PC O-38:6

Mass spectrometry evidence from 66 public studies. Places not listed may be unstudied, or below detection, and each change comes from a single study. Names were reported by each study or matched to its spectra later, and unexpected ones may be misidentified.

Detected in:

* blood serum (Homo sapiens)	6 studies
* blood plasma (Homo sapiens)	5 studies
* blood serum (Mus musculus)	4 studies
* liver (Mus musculus)	4 studies
* skeletal muscle (Mus musculus)	3 studies
* cerebral cortex (Mus musculus)	3 studies
* heart (Mus musculus)	3 studies
* blood serum (Rattus norvegicus)	3 studies
* feces (Homo sapiens)	2 studies
* C2C12 cells (Mus musculus)	2 studies
* brain (Mus musculus)	2 studies
* blood plasma (Mus musculus)	2 studies
* lung (Mus musculus)	2 studies
* blood plasma (Rattus norvegicus)	2 studies
* liver (Rattus norvegicus)	2 studies
* blood serum (Bos taurus)	1 study
* blood plasma (Canis lupus familiaris)	1 study
* skeletal muscle (Danio rerio)	1 study
* head (Drosophila melanogaster)	1 study
* whole body (Haemonchus contortus)	1 study
* HEK293 cells (Homo sapiens)	1 study
* breast milk (Homo sapiens)	1 study
* subcutaneous adipose tissue (Homo sapiens)	1 study
* visceral adipose tissue (Homo sapiens)	1 study
* melanoma xenograft tumor (Homo sapiens with Mus musculus)	1 study
* 22Rv1 cells (Homo sapiens)	1 study
* induced pluripotent stem cells (Homo sapiens)	1 study
* pluripotent stem cells (Homo sapiens)	1 study
* definitive endoderm (Homo sapiens)	1 study
* anterior foregut endoderm (Homo sapiens)	1 study
* lung progenitor cells (Homo sapiens)	1 study
* hepatocytes (Homo sapiens)	1 study
* HCT116 cells (Homo sapiens)	1 study
* brain organoids (Homo sapiens)	1 study
* HepG2 cells (Homo sapiens)	1 study
* prostate cell lines (Homo sapiens)	1 study
* thyroid (Homo sapiens)	1 study
* A375 cells (Homo sapiens)	1 study
* HCT116 spheroids (Homo sapiens)	1 study
* HT-29 spheroids (Homo sapiens)	1 study
* MIA PaCa-2 cells (Homo sapiens)	1 study
* frontal cortex (Homo sapiens)	1 study
* blood (Homo sapiens)	1 study
* peritoneal fluid (Homo sapiens)	1 study
* adrenal gland (Mus musculus)	1 study
* brown adipose tissue (Mus musculus)	1 study
* kidney (Mus musculus)	1 study
* small intestine (Mus musculus)	1 study
* testis (Mus musculus)	1 study
* epididymal adipose tissue (Mus musculus)	1 study
* cortical neurons (Mus musculus)	1 study
* cerebellum (Mus musculus)	1 study
* hippocampus (Mus musculus)	1 study
* hypothalamus (Mus musculus)	1 study
* medulla (Mus musculus)	1 study
* midbrain (Mus musculus)	1 study
* olfactory bulb (Mus musculus)	1 study
* pons (Mus musculus)	1 study
* thalamus (Mus musculus)	1 study
* basal ganglia (Mus musculus)	1 study
* retina (Mus musculus)	1 study
* lung (Mus musculus with Mycobacterium tuberculosis)	1 study
* spinal cord (Mus musculus)	1 study
* CD8+ T cells (Mus musculus)	1 study
* mPDAC1 cells (Mus musculus)	1 study
* pancreatic cancer cells (Mus musculus)	1 study
* blood serum (Oncorhynchus mykiss)	1 study
* hippocampus (Rattus norvegicus)	1 study
* cortex (Rattus norvegicus)	1 study
* hypothalamus (Rattus norvegicus)	1 study
* gastrocnemius muscle (Rattus norvegicus)	1 study
* heart (Rattus norvegicus)	1 study
* kidney (Rattus norvegicus)	1 study
* adrenal gland (Rattus norvegicus)	1 study
* colon (Rattus norvegicus)	1 study
* spleen (Rattus norvegicus)	1 study
* ovary (Rattus norvegicus)	1 study
* lung (Rattus norvegicus)	1 study
* small intestine (Rattus norvegicus)	1 study
* brown adipose tissue (Rattus norvegicus)	1 study
* white adipose tissue (Rattus norvegicus)	1 study
* vena cava (Rattus norvegicus)	1 study
* optic chiasm (Xenopus laevis)	1 study

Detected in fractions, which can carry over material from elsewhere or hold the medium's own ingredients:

* endometrial mesenchymal stem cells, culture medium (Homo sapiens)	1 study
* blood plasma, HDL (Homo sapiens)	1 study
* HT-29 cells, culture medium (Homo sapiens)	1 study
* Caco-2 cells, culture medium (Homo sapiens)	1 study
* frontal cortex, extracellular vesicles (Homo sapiens)	1 study
* skeletal muscle, mitochondria (Mus musculus)	1 study

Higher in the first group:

* long-chain triglyceride ketogenic diet vs control diet, in plasma of mice bearing WM3000 human melanoma xenografts: 1.5-fold (n=12)
* LCT-MCT ketogenic diet vs control diet, in plasma of mice bearing WM3000 human melanoma xenografts: 1.7-fold (n=12)
* long-chain triglyceride ketogenic diet vs control diet, in plasma of mice bearing WM3311 human melanoma xenografts: 2.1-fold (n=10)
* LCT-MCT ketogenic diet vs control diet, in plasma of mice bearing WM3311 human melanoma xenografts: 2.1-fold (n=10); this study has 2 more such comparisons
* SCD inhibitor CAY10566 vs vehicle, both on low oleic acid diet, in blood plasma of B16F10 melanoma-bearing C57BL/6 mice: 2.1-fold (n=6)
* DHA vs vehicle control, in C2C12 myoblast cells cultured in high-glucose DMEM with 10% fetal calf serum, bulk lipid extracts: 7.7-fold (n=3)
* DHA vs vehicle control, in C2C12 myoblast cells cultured in high-glucose DMEM with 10% fetal calf serum, pools of 50 FACS-sorted cells: 8.2-fold (n=3)
* cerulenin (IC50, 48 h) vs control, in human HCT 116 colorectal cancer spheroids: 6.2-fold (n=5)
* 12 weeks after Mycobacterium tuberculosis infection vs uninfected, in lung of adult female BALB/c mice: 1.6-fold (n=5)

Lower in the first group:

* tetracosactide (25 weeks) vs before treatment, in blood plasma of fasted adult Beagle dogs in the tetracosactide study: 1.8-fold (n=6)
* phosphoethanolamine (1 day) vs control medium, in activated OT-I CD8+ T cells from mice expanded in culture: 5.2-fold (n=5)
* phosphoethanolamine (3 days) vs control medium, in activated OT-I CD8+ T cells from mice expanded in culture: 6.1-fold (n=5)
* phosphoethanolamine (5 days) vs control medium, in activated OT-I CD8+ T cells from mice expanded in culture: 5.6-fold (n=5)
* R92W-TnT mutant vs control, in hearts of mice: 1.9-fold (n=8)
* CHCHD10 S55L mutant vs wild type, both on control diet, in heart of 75-day-old mice: 1.7-fold (n=8)

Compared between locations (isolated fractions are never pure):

* visceral vs subcutaneous adipose tissue, obese, in Homo sapiens: 1.9-fold lower (n=6)